# C2 and C3 sulfonates in North Pacific plankton particulate matter

Plankton particles were collected by filtering seawater through 0.2-micron filters at a North Pacific station during a day–night sampling study. Extracts were analysed with a targeted liquid chromatography–mass spectrometry method for a small set of two- and three-carbon sulfonates. These organosulfur compounds are made by phytoplankton and other microbes and are taken up and broken down by heterotrophic bacteria, so they link carbon and sulfur cycling in the surface ocean.

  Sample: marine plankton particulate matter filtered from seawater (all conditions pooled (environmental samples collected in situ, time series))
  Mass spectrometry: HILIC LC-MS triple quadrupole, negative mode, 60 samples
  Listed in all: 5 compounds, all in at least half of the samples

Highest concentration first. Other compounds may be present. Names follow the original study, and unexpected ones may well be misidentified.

  2,3-Dihydroxypropane-1-sulfonate
  Taurine
  Isethionic acid
  Sulfolactic acid
  Cysteic acid

Among these five sulfonates, 2,3-dihydroxypropane-1-sulfonate (DHPS) is by far the most abundant, followed by taurine. DHPS is made in large amounts by diatoms and other phytoplankton, while taurine is common in eukaryotic plankton. This is a targeted panel pooled across collection times, so it says nothing about other sulfur metabolites or about day–night changes.